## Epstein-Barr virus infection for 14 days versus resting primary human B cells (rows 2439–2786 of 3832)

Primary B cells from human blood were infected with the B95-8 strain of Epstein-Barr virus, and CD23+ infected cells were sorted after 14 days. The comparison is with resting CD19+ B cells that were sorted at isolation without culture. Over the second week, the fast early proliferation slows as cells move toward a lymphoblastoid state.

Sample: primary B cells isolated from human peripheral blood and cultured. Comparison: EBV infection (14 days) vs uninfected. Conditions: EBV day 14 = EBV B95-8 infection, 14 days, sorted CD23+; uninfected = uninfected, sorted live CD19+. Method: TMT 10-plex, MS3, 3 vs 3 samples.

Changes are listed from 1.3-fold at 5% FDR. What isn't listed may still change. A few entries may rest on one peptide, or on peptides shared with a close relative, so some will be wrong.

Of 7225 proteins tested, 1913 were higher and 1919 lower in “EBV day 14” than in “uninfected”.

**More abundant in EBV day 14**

| symbol | factor | consistent replicates |
| --- | --- | --- |
| ENO3 | 1.7-fold | 3/3 |
| DICER1 | 1.7-fold | 3/3 |
| OLA1 | 1.7-fold | 3/3 |
| HUWE1 | 1.7-fold | 3/3 |
| NUDC | 1.7-fold | 3/3 |
| HSBP1 | 1.7-fold | 3/3 |
| EURL | 1.7-fold | 3/3 |
| DDX56 | 1.7-fold | 3/3 |
| IPO11 | 1.7-fold | 3/3 |
| SYNE2 | 1.7-fold | 3/3 |
| MRPS15 | 1.7-fold | 3/3 |
| MRPL10 | 1.7-fold | 3/3 |
| DOK2 | 1.7-fold | 3/3 |
| GOSR2 | 1.7-fold | 3/3 |
| UBE2G2 | 1.7-fold | 3/3 |
| EMC1 | 1.7-fold | 3/3 |
| PPM1G | 1.7-fold | 3/3 |
| TELO2 | 1.7-fold | 3/3 |
| PDLIM1 | 1.7-fold | 3/3 |
| LYAR | 1.7-fold | 3/3 |
| SLC12A4 | 1.7-fold | 2/2 |
| PA2G4 | 1.7-fold | 3/3 |
| CASP3 | 1.7-fold | 3/3 |
| ATR | 1.7-fold | 3/3 |
| MAN2B1 | 1.7-fold | 3/3 |
| BCKDK | 1.7-fold | 3/3 |
| SMIM12 | 1.7-fold | 3/3 |
| CUSTOS | 1.7-fold | 3/3 |
| CDK5 | 1.7-fold | 3/3 |
| HSPA9 | 1.7-fold | 3/3 |
| TOMM34 | 1.7-fold | 3/3 |
| SND1 | 1.7-fold | 3/3 |
| LZTR1 | 1.7-fold | 3/3 |
| ENO1 | 1.7-fold | 3/3 |
| DDOST | 1.7-fold | 3/3 |
| MIPEP | 1.7-fold | 3/3 |
| CASP7 | 1.7-fold | 3/3 |
| TRUB2 | 1.7-fold | 3/3 |
| WDR41 | 1.7-fold | 3/3 |
| ARMC6 | 1.7-fold | 3/3 |
| RFC2 | 1.7-fold | 3/3 |
| MRPL35 | 1.7-fold | 3/3 |
| PLCG1 | 1.7-fold | 3/3 |
| OXA1L | 1.7-fold | 3/3 |
| KDM4C | 1.7-fold | 3/3 |
| GART | 1.7-fold | 3/3 |
| DNAJC21 | 1.7-fold | 3/3 |
| CHPF2 | 1.7-fold | 3/3 |
| ATOX1 | 1.7-fold | 3/3 |
| RCHY1 | 1.7-fold | 3/3 |
| MRPS28 | 1.7-fold | 3/3 |
| BCAS1 | 1.7-fold | 2/2 |
| GABARAPL2 | 1.7-fold | 3/3 |
| LYRM2 | 1.7-fold | 3/3 |
| KLHDC4 | 1.7-fold | 3/3 |
| PNPLA4 | 1.7-fold | 3/3 |
| MAP7D1 | 1.7-fold | 3/3 |
| XPNPEP1 | 1.7-fold | 3/3 |
| MEMO1 | 1.7-fold | 3/3 |
| CTU2 | 1.7-fold | 3/3 |
| ARF5 | 1.7-fold | 3/3 |
| SUV39H1 | 1.7-fold | 3/3 |
| IDE | 1.7-fold | 3/3 |
| MRPL39 | 1.7-fold | 3/3 |
| MRM3 | 1.7-fold | 3/3 |
| MTF2 | 1.7-fold | 3/3 |
| BAG4 | 1.7-fold | 2/2 |
| RIF1 | 1.7-fold | 3/3 |
| SSBP3 | 1.7-fold | 3/3 |
| MAGEH1 | 1.7-fold | 3/3 |
| ZPR1 | 1.7-fold | 3/3 |
| TRAF3 | 1.7-fold | 3/3 |
| SFXN1 | 1.7-fold | 3/3 |
| RHPN2 | 1.7-fold | 3/3 |
| VMA12 | 1.7-fold | 3/3 |
| TTC1 | 1.7-fold | 3/3 |
| NUDT2 | 1.7-fold | 3/3 |
| HDAC10 | 1.7-fold | 3/3 |
| SNX19 | 1.7-fold | 3/3 |
| RNF213 | 1.7-fold | 3/3 |
| RPL31 | 1.7-fold | 3/3 |
| TRIT1 | 1.7-fold | 3/3 |
| AGPAT3 | 1.7-fold | 3/3 |
| MTR | 1.7-fold | 3/3 |
| MYO1D | 1.7-fold | 3/3 |
| PPID | 1.7-fold | 3/3 |
| SRP68 | 1.7-fold | 3/3 |
| TTI1 | 1.7-fold | 3/3 |
| MEAK7 | 1.7-fold | 3/3 |
| TARS1 | 1.7-fold | 3/3 |
| RIOK3 | 1.7-fold | 3/3 |
| HMBS | 1.7-fold | 3/3 |
| YTHDF2 | 1.7-fold | 3/3 |
| EIF2AK4 | 1.7-fold | 3/3 |
| ZNF318 | 1.7-fold | 3/3 |
| PMVK | 1.7-fold | 3/3 |
| FOXRED1 | 1.7-fold | 3/3 |
| SDHAF4 | 1.7-fold | 2/2 |
| MRPS23 | 1.7-fold | 3/3 |
| CCDC25 | 1.7-fold | 3/3 |
| PDCD5 | 1.7-fold | 3/3 |
| TXNL1 | 1.6-fold | 3/3 |
| ALAS1 | 1.6-fold | 3/3 |
| MRPL53 | 1.6-fold | 3/3 |
| MIB1 | 1.6-fold | 3/3 |
| PDCD11 | 1.6-fold | 3/3 |
| RMDN1 | 1.6-fold | 3/3 |
| GARS1 | 1.6-fold | 3/3 |
| MRPL37 | 1.6-fold | 3/3 |
| G3BP2 | 1.6-fold | 3/3 |
| ANO10 | 1.6-fold | 3/3 |
| SMARCC1 | 1.6-fold | 3/3 |
| PATL1 | 1.6-fold | 3/3 |
| GPATCH4 | 1.6-fold | 3/3 |
| TNRC6A | 1.6-fold | 3/3 |
| THUMPD2 | 1.6-fold | 3/3 |
| AIMP2 | 1.6-fold | 3/3 |
| SLBP | 1.6-fold | 3/3 |
| RAC1 | 1.6-fold | 3/3 |
| NT5DC3 | 1.6-fold | 3/3 |
| FARP2 | 1.6-fold | 3/3 |
| SERBP1 | 1.6-fold | 3/3 |
| SLFN11 | 1.6-fold | 3/3 |
| TOR1AIP2 | 1.6-fold | 3/3 |
| BEND3 | 1.6-fold | 3/3 |
| TSFM | 1.6-fold | 3/3 |
| TOP3A | 1.6-fold | 3/3 |
| THADA | 1.6-fold | 3/3 |
| ALDH1A2 | 1.6-fold | 3/3 |
| LGALS8 | 1.6-fold | 3/3 |
| KIF21A | 1.6-fold | 3/3 |
| MRPS9 | 1.6-fold | 3/3 |
| MRPL20 | 1.6-fold | 3/3 |
| RPL19 | 1.6-fold | 3/3 |
| ALDH3A2 | 1.6-fold | 3/3 |
| WDR77 | 1.6-fold | 3/3 |
| CCDC124 | 1.6-fold | 3/3 |
| MX2 | 1.6-fold | 3/3 |
| PLEKHF1 | 1.6-fold | 3/3 |
| SLC33A1 | 1.6-fold | 3/3 |
| STARD9 | 1.6-fold | 3/3 |
| FIGNL1 | 1.6-fold | 3/3 |
| COPZ1 | 1.6-fold | 3/3 |
| CNNM4 | 1.6-fold | 3/3 |
| EMC2 | 1.6-fold | 3/3 |
| FAF1 | 1.6-fold | 3/3 |
| ALKBH3 | 1.6-fold | 3/3 |
| PGAM1 | 1.6-fold | 3/3 |
| ARSB | 1.6-fold | 3/3 |
| PAPSS1 | 1.6-fold | 3/3 |
| MRPS18B | 1.6-fold | 3/3 |
| RPS15A | 1.6-fold | 3/3 |
| FBXO30 | 1.6-fold | 3/3 |
| FDX1 | 1.6-fold | 3/3 |
| ZHX1 | 1.6-fold | 3/3 |
| LIMK2 | 1.6-fold | 3/3 |
| ATXN10 | 1.6-fold | 3/3 |
| HSPA2 | 1.6-fold | 3/3 |
| RIDA | 1.6-fold | 3/3 |
| MRPS12 | 1.6-fold | 3/3 |
| SLC38A10 | 1.6-fold | 3/3 |
| NDUFAF7 | 1.6-fold | 3/3 |
| COX16 | 1.6-fold | 3/3 |
| YARS1 | 1.6-fold | 3/3 |
| SLC25A22 | 1.6-fold | 3/3 |
| TMEM38A | 1.6-fold | 3/3 |
| RPN1 | 1.6-fold | 3/3 |
| LACTB2 | 1.6-fold | 3/3 |
| TRMT10C | 1.6-fold | 3/3 |
| POLD1 | 1.6-fold | 3/3 |
| UBAP2L | 1.6-fold | 3/3 |
| LRPPRC | 1.6-fold | 3/3 |
| MRPL34 | 1.6-fold | 3/3 |
| NGDN | 1.6-fold | 3/3 |

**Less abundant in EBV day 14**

| gene | factor | consistent replicates |
| --- | --- | --- |
| ARL14EP | 1.7-fold | 2/2 |
| MAP2K4 | 1.7-fold | 3/3 |
| SARS2 | 1.7-fold | 3/3 |
| FBXO38 | 1.7-fold | 3/3 |
| CAPZB | 1.7-fold | 3/3 |
| ARID1B | 1.7-fold | 3/3 |
| MFN2 | 1.7-fold | 3/3 |
| ZSCAN18 | 1.7-fold | 3/3 |
| ZNF33A | 1.7-fold | 3/3 |
| MTHFS | 1.7-fold | 3/3 |
| BCAS3 | 1.7-fold | 3/3 |
| SLTM | 1.7-fold | 3/3 |
| FUNDC2 | 1.7-fold | 3/3 |
| MSANTD2 | 1.7-fold | 3/3 |
| CRNKL1 | 1.7-fold | 3/3 |
| CARMIL2 | 1.6-fold | 3/3 |
| CDC40 | 1.6-fold | 3/3 |
| COX6B1 | 1.6-fold | 3/3 |
| ACTR3B | 1.6-fold | 3/3 |
| COX4I1 | 1.6-fold | 3/3 |
| ADPRS | 1.6-fold | 3/3 |
| TCEA1 | 1.6-fold | 3/3 |
| CHEK2 | 1.6-fold | 3/3 |
| ARL6IP4 | 1.6-fold | 3/3 |
| HNRNPU | 1.6-fold | 3/3 |
| PRCC | 1.6-fold | 3/3 |
| NSMCE2 | 1.6-fold | 3/3 |
| SYF2 | 1.6-fold | 3/3 |
| FIS1 | 1.6-fold | 3/3 |
| NIPBL | 1.6-fold | 3/3 |
| ILKAP | 1.6-fold | 3/3 |
| PLCB2 | 1.6-fold | 3/3 |
| FYTTD1 | 1.6-fold | 3/3 |
| OSTF1 | 1.6-fold | 3/3 |
| NRAS | 1.6-fold | 3/3 |
| SPTBN4 | 1.6-fold | 3/3 |
| UVRAG | 1.6-fold | 3/3 |
| PPP1R12C | 1.6-fold | 3/3 |
| TOLLIP | 1.6-fold | 3/3 |
| ZC3H12A | 1.6-fold | 3/3 |
| HDGF | 1.6-fold | 3/3 |
| NCBP1 | 1.6-fold | 3/3 |
| GDI2 | 1.6-fold | 3/3 |
| CSNK1G3 | 1.6-fold | 3/3 |
| CS | 1.6-fold | 3/3 |
| TICAM2 | 1.6-fold | 3/3 |
| PANK2 | 1.6-fold | 3/3 |
| KDM5A | 1.6-fold | 3/3 |
| WARS2 | 1.6-fold | 3/3 |
| TERF2IP | 1.6-fold | 3/3 |
| RBL2 | 1.6-fold | 3/3 |
| MNT | 1.6-fold | 3/3 |
| ACOT9 | 1.6-fold | 3/3 |
| PHRF1 | 1.6-fold | 3/3 |
| NSF | 1.6-fold | 3/3 |
| RUSF1 | 1.6-fold | 3/3 |
| HSCB | 1.6-fold | 3/3 |
| CAPN7 | 1.6-fold | 3/3 |
| SH3TC1 | 1.6-fold | 3/3 |
| VPS16 | 1.6-fold | 3/3 |
| GRK2 | 1.6-fold | 3/3 |
| DEF6 | 1.6-fold | 3/3 |
| AP1S2 | 1.6-fold | 3/3 |
| ANXA11 | 1.6-fold | 3/3 |
| WDR82 | 1.6-fold | 3/3 |
| NDUFA13 | 1.6-fold | 3/3 |
| POM121C | 1.6-fold | 3/3 |
| PML | 1.6-fold | 3/3 |
| EWSR1 | 1.6-fold | 3/3 |
| SNU13 | 1.6-fold | 3/3 |
| ECH1 | 1.6-fold | 3/3 |
| ADPRH | 1.6-fold | 3/3 |
| EXOC5 | 1.6-fold | 3/3 |
| PRCP | 1.6-fold | 3/3 |
| SART3 | 1.6-fold | 3/3 |
| PGRMC2 | 1.6-fold | 2/2 |
| TBC1D24 | 1.6-fold | 3/3 |
| PDXP | 1.6-fold | 3/3 |
| PHIP | 1.6-fold | 3/3 |
| TSPAN31 | 1.6-fold | 3/3 |
| FAM133A | 1.6-fold | 3/3 |
| PI4KA | 1.6-fold | 3/3 |
| HSD17B8 | 1.6-fold | 3/3 |
| C9orf78 | 1.6-fold | 3/3 |
| ZMAT2 | 1.6-fold | 3/3 |
| SETMAR | 1.6-fold | 3/3 |
| GAB2 | 1.6-fold | 3/3 |
| TRIM34 | 1.6-fold | 3/3 |
| PLIN3 | 1.6-fold | 3/3 |
| HNRNPA2B1 | 1.6-fold | 3/3 |
| RGPD5 | 1.6-fold | 3/3 |
| PCK2 | 1.6-fold | 3/3 |
| DLAT | 1.6-fold | 3/3 |
| ARMC1 | 1.6-fold | 3/3 |
| BZW2 | 1.6-fold | 3/3 |
| TPD52L2 | 1.6-fold | 3/3 |
| FNTA | 1.6-fold | 3/3 |
| PLCL2 | 1.6-fold | 3/3 |
| XPO7 | 1.6-fold | 3/3 |
| DNAJC8 | 1.6-fold | 3/3 |
| DAP | 1.6-fold | 3/3 |
| DEAF1 | 1.6-fold | 3/3 |
| GNB2 | 1.6-fold | 3/3 |
| PTPN6 | 1.6-fold | 3/3 |
| SEPTIN6 | 1.6-fold | 3/3 |
| CBFB | 1.6-fold | 3/3 |
| CUL5 | 1.6-fold | 3/3 |
| FBXL17 | 1.6-fold | 3/3 |
| CNNM3 | 1.6-fold | 3/3 |
| RAB5C | 1.6-fold | 3/3 |
| FIBP | 1.6-fold | 3/3 |
| PRDM10 | 1.6-fold | 3/3 |
| ARPC5 | 1.6-fold | 3/3 |
| TSPYL1 | 1.6-fold | 3/3 |
| HINT2 | 1.6-fold | 3/3 |
| DHX15 | 1.6-fold | 3/3 |
| MCRS1 | 1.6-fold | 3/3 |
| KMT2D | 1.6-fold | 3/3 |
| DCLRE1C | 1.6-fold | 3/3 |
| DIABLO | 1.6-fold | 3/3 |
| SIRT1 | 1.6-fold | 3/3 |
| MRGBP | 1.6-fold | 3/3 |
| ARHGEF2 | 1.6-fold | 3/3 |
| E4F1 | 1.6-fold | 3/3 |
| RAD21 | 1.6-fold | 3/3 |
| BCS1L | 1.6-fold | 3/3 |
| MINK1 | 1.6-fold | 3/3 |
| ISCA2 | 1.6-fold | 3/3 |
| CFL1 | 1.6-fold | 3/3 |
| BCAP29 | 1.6-fold | 3/3 |
| SAE1 | 1.6-fold | 3/3 |
| PRP4K | 1.6-fold | 3/3 |
| BBX | 1.6-fold | 3/3 |
| DR1 | 1.6-fold | 3/3 |
| CBR4 | 1.6-fold | 3/3 |
| PRPSAP1 | 1.6-fold | 3/3 |
| TAF7 | 1.6-fold | 3/3 |
| BORCS8 | 1.6-fold | 3/3 |
| COMMD7 | 1.6-fold | 3/3 |
| UNK | 1.6-fold | 3/3 |
| RING1 | 1.6-fold | 3/3 |
| CHMP1A | 1.6-fold | 3/3 |
| ZKSCAN8 | 1.6-fold | 3/3 |
| WASHC4 | 1.6-fold | 3/3 |
| SNX27 | 1.6-fold | 3/3 |
| MSL2 | 1.6-fold | 3/3 |
| SLAMF6 | 1.6-fold | 3/3 |
| KCTD18 | 1.6-fold | 3/3 |
| CSTB | 1.6-fold | 3/3 |
| PPIG | 1.6-fold | 3/3 |
| PHF10 | 1.6-fold | 3/3 |
| JRK | 1.6-fold | 3/3 |
| VPS41 | 1.6-fold | 3/3 |
| ACIN1 | 1.6-fold | 3/3 |
| TAF6 | 1.6-fold | 3/3 |
| PANK4 | 1.6-fold | 3/3 |
| CRIP1 | 1.6-fold | 3/3 |
| ZC2HC1A | 1.6-fold | 3/3 |
| HNRNPDL | 1.6-fold | 3/3 |
| MSL1 | 1.6-fold | 3/3 |
| AKR1A1 | 1.6-fold | 3/3 |
| C11orf68 | 1.6-fold | 3/3 |
| LSM4 | 1.6-fold | 3/3 |
| ANXA7 | 1.6-fold | 3/3 |
| GDPGP1 | 1.6-fold | 3/3 |
| PSMD5 | 1.6-fold | 3/3 |
| STRBP | 1.6-fold | 3/3 |
| KDM1B | 1.6-fold | 3/3 |
| VPS33A | 1.6-fold | 3/3 |
| VPS52 | 1.6-fold | 3/3 |
| SEC23A | 1.6-fold | 3/3 |
| ITGAL | 1.6-fold | 3/3 |
| QSOX2 | 1.6-fold | 3/3 |
| ODF2 | 1.6-fold | 3/3 |